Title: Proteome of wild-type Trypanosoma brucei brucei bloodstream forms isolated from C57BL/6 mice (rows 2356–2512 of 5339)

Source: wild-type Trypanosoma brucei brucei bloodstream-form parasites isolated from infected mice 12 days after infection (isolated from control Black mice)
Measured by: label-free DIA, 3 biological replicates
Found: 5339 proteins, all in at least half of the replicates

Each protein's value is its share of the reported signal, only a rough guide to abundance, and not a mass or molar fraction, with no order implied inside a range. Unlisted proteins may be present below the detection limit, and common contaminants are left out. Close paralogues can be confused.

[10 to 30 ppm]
gene	accession	name	matched species
FEN1	Q57WW6	Flap endonuclease 1	Trypanosoma brucei
H2F2	Q584U2	REH2-associated factor 2	Trypanosoma brucei
Ighv1-15	A0A0A6YXA5	Immunoglobulin heavy variable 1-15	Mus musculus
Ighv1-43	A0A075B5V7	Immunoglobulin heavy variable V1-43	Mus musculus
Ighv1-78	A0A075B674	Immunoglobulin heavy variable 1-78	Mus musculus
Igkv8-21	A0A140T8P7	Immunoglobulin kappa variable 8-21	Mus musculus
Prdx1	P35700	Peroxiredoxin-1	Mus musculus
Tb11.02.5090	Tb11.02.5090.1-p1	trimethylguanosine synthase	
Tb11.0840	Tb11.0840	Uncharacterized protein	Trypanosoma brucei
Tb11.v5.0157	Tb11.v5.0157.1-p1	hypothetical protein, conserved	
Tb11.v5.0177	Tb11.v5.0177.1-p1	hypothetical protein, conserved	
Tb11.v5.0252	Tb11.v5.0252.1-p1	RNA binding protein, putative	
Tb11.v5.0442	Tb11.v5.0442.1-p1	retrotransposon hot spot protein, RHS3, putative	
Tb11.v5.0563	Tb11.v5.0563.1-p1	periodic tryptophan protein 2, putative	
Tb11.v5.0738	Tb11.v5.0738.1-p1	thymidylate kinase, putative	
Tb11.v5.0839	Tb11.v5.0839.1-p1	retrotransposon hot spot (RHS) protein, putative	
Tb927.1.1060	Tb927.1.1060	Cell cycle checkpoint protein RAD1-like, putative	Trypanosoma brucei
Tb927.1.2750	Tb927.1.2750	Uncharacterized protein	Trypanosoma brucei
Tb927.1.3010	Tb927.1.3010	RNA-editing substrate binding complex protein RESC18	Trypanosoma brucei
Tb927.1.3390	Tb927.1.3390	Eukaryotic protein of unknown function (DUF866), putative	Trypanosoma brucei
Tb927.1.4410	Tb927.1.4410	SUMO-interacting motif-containing protein	Trypanosoma brucei
Tb927.1.5030	Tb927.1.5030	Flagellum attachment zone protein 37	Trypanosoma brucei
Tb927.1.860	Tb927.1.860	ER membrane protein complex subunit 10	Trypanosoma brucei
Tb927.10.10170	Tb927.10.10170:mRNA-p1	pre-mRNA splicing factor 46, putative	
Tb927.10.10330	Tb927.10.10330:mRNA-p1	Anaphase-promoting complex subunit CDC27	
Tb927.10.11170	Tb927.10.11170:mRNA-p1	hypothetical protein, conserved	
Tb927.10.11660	Tb927.10.11660:mRNA-p1	hypothetical protein, conserved	
Tb927.10.11850	Tb927.10.11850:mRNA-p1	WD domain, G-beta repeat, putative	
Tb927.10.12030	Tb927.10.12030:mRNA-p1	hypothetical protein, conserved	
Tb927.10.1250	Tb927.10.1250:mRNA-p1	Aminoacyl-tRNA editing domain containing protein, putative	
Tb927.10.12630	Tb927.10.12630:mRNA-p1	Flagellum attachment zone protein 34	
Tb927.10.13310	Tb927.10.13310:mRNA-p1	DNA-directed RNA polymerase I subunit RPB5z, putative	
Tb927.10.13540	Tb927.10.13540:mRNA-p1	RNA-binding protein, putative	
Tb927.10.13550	Tb927.10.13550:mRNA-p1	hypothetical protein, conserved	
Tb927.10.13800	Tb927.10.13800:mRNA-p1	hypothetical protein, conserved	
Tb927.10.13840	Tb927.10.13840:mRNA-p1	Domain of unknown function (DUF4475), putative	
Tb927.10.14200	Tb927.10.14200:mRNA-p1	syntaxin 5	
Tb927.10.14650	Tb927.10.14650:mRNA-p1	hypothetical protein, conserved	
Tb927.10.3080	Tb927.10.3080:mRNA-p1	methionine biosynthetic protein, putative	
Tb927.10.6650	Tb927.10.6650:mRNA-p1	G10 protein homologue, putative	
Tb927.10.6750	Tb927.10.6750:mRNA-p1	Plasma-membrane choline transporter, putative	
Tb927.10.7710	Tb927.10.7710:mRNA-p1	40S ribosomal protein S8, putative	
Tb927.10.8420	Tb927.10.8420:mRNA-p1	Phosphatidylinositol 3-kinase tor1	
Tb927.10.9900	Tb927.10.9900:mRNA-p1	ABC1 protein, putative	
Tb927.11.10350	Tb927.11.10350:mRNA-p1	hypothetical protein, conserved	
Tb927.11.10650	Tb927.11.10650:mRNA-p1	Adaptor protein complex AP-3 subunit beta-3	
Tb927.11.10750	Tb927.11.10750:mRNA-p1	pre-mRNA-splicing factor CWC22, putative	
Tb927.11.11000	Tb927.11.11000:mRNA-p1	Calponin homology (CH) domain containing protein, putative	
Tb927.11.11570	Tb927.11.11570:mRNA-p1	Translation initiation factor eIF-2B subunit epsilon, putative	
Tb927.11.1160	Tb927.11.1160:mRNA-p1	Region in Clathrin and VPS, putative	
Tb927.11.11660	Tb927.11.11660:mRNA-p1	tRNA methyltransferase complex GCD14 subunit, putative	
Tb927.11.12380	Tb927.11.12380:mRNA-p1	hypothetical protein, conserved	
Tb927.11.13080	Tb927.11.13080:mRNA-p1	hypothetical protein, conserved	
Tb927.11.14450	Tb927.11.14450:mRNA-p1	hypothetical protein, conserved	
Tb927.11.14870	Tb927.11.14870:mRNA-p1	NAD+ synthase, putative	
Tb927.11.16350	Tb927.11.16350:mRNA-p1	hypothetical protein, conserved	
Tb927.11.16390	Tb927.11.16390:mRNA-p1	cyclin dependent kinases regulatory subunit, putative	
Tb927.11.17010	Tb927.11.17010:mRNA-p1	ER membrane protein complex subunit 6	
Tb927.11.1910	Tb927.11.1910:mRNA-p1	cation transporter protein, putative	
Tb927.11.2280	Tb927.11.2280:mRNA-p1	BRO1-like domain/ALIX V-shaped domain binding to HIV, putative	
Tb927.11.2620	Tb927.11.2620:mRNA-p1	hypothetical protein, conserved	
Tb927.11.2770	Tb927.11.2770:mRNA-p1	microtubule inner protein MC8	
Tb927.11.2840	Tb927.11.2840:mRNA-p1	magnesium-dependent phosphatase-1/HAD phosphatase, family IIIC, putative	
Tb927.11.3110	Tb927.11.3110:mRNA-p1	hypothetical protein, conserved	
Tb927.11.3130	Tb927.11.3130:mRNA-p1	glycosomal transporter (GAT2)	
Tb927.11.3290	Tb927.11.3290:mRNA-p1	Tripartite attachment complex protein 166	
Tb927.11.330	Tb927.11.330:mRNA-p1	Myosin-like protein 1	
Tb927.11.3620	Tb927.11.3620:mRNA-p1	nucleobase/nucleoside transporter 8.2	
Tb927.11.3700	Tb927.11.3700.1:mRNA-p1	Uncharacterised ACR, YagE family COG1723, putative	
Tb927.11.4170	Tb927.11.4170:mRNA-p1	kinetoplastid-specific dual specificity phosphatase, putative	
Tb927.11.560	Tb927.11.560:mRNA-p1	hypothetical protein, conserved	
Tb927.11.5700	Tb927.11.5700:mRNA-p1	hypothetical protein, conserved	
Tb927.11.6130	Tb927.11.6130:mRNA-p1	SKP1-like protein	
Tb927.11.6410	Tb927.11.6410:mRNA-p1	regulator of nonsense transcripts 2	
Tb927.11.6570	Tb927.11.6570:mRNA-p1	Nodulin-like, putative	
Tb927.11.7100	Tb927.11.7100:mRNA-p1	cytoplasmic translation machinery associated protein, putative	
Tb927.11.7890	Tb927.11.7890:mRNA-p1	zinc finger CCCH domain containing protein 44	
Tb927.11.8900	Tb927.11.8900:mRNA-p1	DPCD protein family, putative	
Tb927.11.9290	Tb927.11.9290:mRNA-p1	Flagellum attachment zone protein 20	
Tb927.11.9360	Tb927.11.9360:mRNA-p1	prenyltransferase, putative	
Tb927.11.9370	Tb927.11.9370:mRNA-p1	hypothetical protein, conserved	
Tb927.2.1800	Tb927.2.1800:mRNA-p1	DNA polymerase delta catalytic subunit, putative	
Tb927.2.1850	Tb927.2.1850:mRNA-p1	Tetratricopeptide repeat, putative	
Tb927.2.2430	Tb927.2.2430:mRNA-p1	casein kinase II, alpha chain	
Tb927.2.3080	Tb927.2.3080:mRNA-p1	cytochrome b5-dependent oleate desaturase	
Tb927.2.4050	Tb927.2.4050:mRNA-p1	zinc finger protein, LIM-type, putative	
Tb927.2.4280	Tb927.2.4280:mRNA-p1	kinetoplastid-specific dual specificity phosphatase, putative	
Tb927.2.4830	Tb927.2.4830:mRNA-p1	TFIIF-stimulated CTD phosphatase, putative	
Tb927.2.5220	Tb927.2.5220:mRNA-p1	hypothetical protein, conserved	
Tb927.2.560	Tb927.2.560:mRNA-p1	retrotransposon hot spot protein 4 (RHS4), putative	
Tb927.2.6320	Tb927.2.6320:mRNA-p1	adenosine transporter 2, putative	
Tb927.3.1620	Tb927.3.1620:mRNA-p1	ER-golgi trafficking TRAPP I complex 85 kDa subunit, putative	
Tb927.3.1700	Tb927.3.1700:mRNA-p1	diacylglycerol acyltransferase, putative	
Tb927.3.1800	Tb927.3.1800:mRNA-p1	hypothetical protein, conserved	
Tb927.3.2030	Tb927.3.2030.2:mRNA-p1	acylphosphatase, putative	
Tb927.3.2870	Tb927.3.2870:mRNA-p1	multicopper oxidase, putative	
Tb927.3.3110	Tb927.3.3110:mRNA-p1	Condensin complex subunit 3, putative	
Tb927.3.3500	Tb927.3.3500:mRNA-p1	closed mitosis protein 1	
Tb927.3.4070	Tb927.3.4070:mRNA-p1	Pyruvate transporter, putative	
Tb927.3.4600	Tb927.3.4600:mRNA-p1	hypothetical protein, conserved	
Tb927.3.4940	Tb927.3.4940:mRNA-p1	5-histidylcysteine sulfoxide synthase, putative	
Tb927.4.2650	Tb927.4.2650:mRNA-p1	Regulator of chromosome condensation (RCC1) repeat, putative	
Tb927.4.2670	Tb927.4.2670:mRNA-p1	pyroglutamyl-peptidase I, putative	
Tb927.4.3150	Tb927.4.3150:mRNA-p1	NUFIP body protein 1	
Tb927.4.4350	Tb927.4.4350:mRNA-p1	emp24/gp25L/p24 family/GOLD, putative	
Tb927.4.4950	Tb927.4.4950:mRNA-p1	Nucleolar protein 61	
Tb927.5.1250	Tb927.5.1250:mRNA-p1	GAF domain/TIP41-like family, putative	
Tb927.5.2160	Tb927.5.2160:mRNA-p1	Domain of unknown function (DUF306), putative	
Tb927.5.2820	Tb927.5.2820:mRNA-p1	Serine/threonine-protein kinase NEK6, putative	
Tb927.5.3190	Tb927.5.3190:mRNA-p1	hypothetical protein, conserved	
Tb927.5.970	Tb927.5.970:mRNA-p1	class I transcription factor A, subunit 6	
Tb927.6.2020	Tb927.6.2020:mRNA-p1	Bardet-Biedl syndrome 2 protein	
Tb927.6.2520	Tb927.6.2520:mRNA-p1	hypothetical protein, conserved	
Tb927.6.2600	Tb927.6.2600:mRNA-p1	ER membrane protein complex subunit 4	
Tb927.6.2780	Tb927.6.2780:mRNA-p1	U3 small nuclear ribonucleoprotein (snRNP), putative	
Tb927.6.2940	Tb927.6.2940:mRNA-p1	phosphopantothenoylcysteine decarboxylase, putative	
Tb927.6.3010	Tb927.6.3010:mRNA-p1	PH domain containing protein, putative	
Tb927.6.3090	Tb927.6.3090:mRNA-p1	microtubule associated protein xmap215	
Tb927.6.3900	Tb927.6.3900:mRNA-p1	hypothetical protein, conserved	
Tb927.6.3920	Tb927.6.3920:mRNA-p1	hypothetical protein, conserved	
Tb927.6.4260	Tb927.6.4260:mRNA-p1	hypothetical protein, conserved	
Tb927.6.4640	Tb927.6.4640:mRNA-p1	hypothetical protein, conserved	
Tb927.6.740	Tb927.6.740:mRNA-p1	ATP-dependent DEAH-box RNA helicase, putative	
Tb927.7.3470	Tb927.7.3470:mRNA-p1	p22 protein precursor, putative	
Tb927.7.4020	Tb927.7.4020:mRNA-p1	protein phosphatase 2C, putative	
Tb927.7.590	Tb927.7.590:mRNA-p1	hypothetical protein, conserved	
Tb927.7.6470	Tb927.7.6470:mRNA-p1	metallo-peptidase, Clan MK, Family M67, O-sialoglycoprotein endopeptidase, putative	
Tb927.7.6490	Tb927.7.6490:mRNA-p1	hypothetical protein, conserved	
Tb927.7.6900	Tb927.7.6900:mRNA-p1	Sister chromatid cohesion protein 1	
Tb927.7.840	Tb927.7.840:mRNA-p1	mitochondrial ATP synthase subunit k	
Tb927.8.2450	Tb927.8.2450:mRNA-p1	5'-AMP-activated protein kinase subunit beta	
Tb927.8.2800	Tb927.8.2800:mRNA-p1	hypothetical protein, conserved	
Tb927.8.2860	Tb927.8.2860:mRNA-p1	hypothetical protein, conserved	
Tb927.8.3020	Tb927.8.3020:mRNA-p1	hypothetical protein, conserved	
Tb927.8.3590	Tb927.8.3590:mRNA-p1	hypothetical protein, conserved	
Tb927.8.3800	Tb927.8.3800:mRNA-p1	guanosine diphosphatase, putative	
Tb927.8.4390	Tb927.8.4390:mRNA-p1	translation initiation factor eIF-2B subunit beta, putative	
Tb927.8.5050	Tb927.8.5050:mRNA-p1	OTU-like cysteine protease, putative	
Tb927.8.5060	Tb927.8.5060:mRNA-p1	ADP-ribosylation factor-like protein 6	
Tb927.8.710	Tb927.8.710:mRNA-p1	RNA-binding protein, putative	
Tb927.8.7380	Tb927.8.7380:mRNA-p1	dihydrolipoamide dehydrogenase, point mutation	
Tb927.8.7990	Tb927.8.7990:mRNA-p1	Thioredoxin-like/Protein of unknown function (DUF3638)/Protein of unknown function (DUF3645), putative	
Tb927.8.8020	Tb927.8.8020:mRNA-p1	monoglyceride lipase, putative	
Tb927.9.10830	Tb927.9.10830:mRNA-p1	metal dependent 5'-nucleotidase	
Tb927.9.10920	Tb927.9.10920:mRNA-p1	kinetoplastid kinetochore protein 3	
Tb927.9.11140	Tb927.9.11140:mRNA-p1	hypothetical protein, conserved	
Tb927.9.11150	Tb927.9.11150:mRNA-p1	hypothetical protein, conserved	
Tb927.9.12000	Tb927.9.12000:mRNA-p1	LEM3 (ligand-effect modulator 3) family / CDC50 family, putative	
Tb927.9.1770	Tb927.9.1770:mRNA-p1	Zn-finger in Ran binding protein and others/SPRY domain/HECT-domain (ubiquitin-transferase), putative	
Tb927.9.1970	Tb927.9.1970:mRNA-p1	syntaxin binding protein 1, putative	
Tb927.9.2390	Tb927.9.2390:mRNA-p1	hypothetical protein, conserved	
Tb927.9.3010	Tb927.9.3010:mRNA-p1	hypothetical protein, conserved	
Tb927.9.3750	Tb927.9.3750:mRNA-p1	hypothetical protein, conserved	
Tb927.9.4390	Tb927.9.4390:mRNA-p1	DNA-damage inducible protein DDI1-like protein	
Tb927.9.5020	Tb927.9.5020:mRNA-p1	HMG-box domain containing protein mtHMG44	
Tb927.9.7760	Tb927.9.7760:mRNA-p1	DENN (AEX-3) domain containing protein, putative	
Tb927.9.9740	Tb927.9.9740:mRNA-p1	AMP deaminase, putative	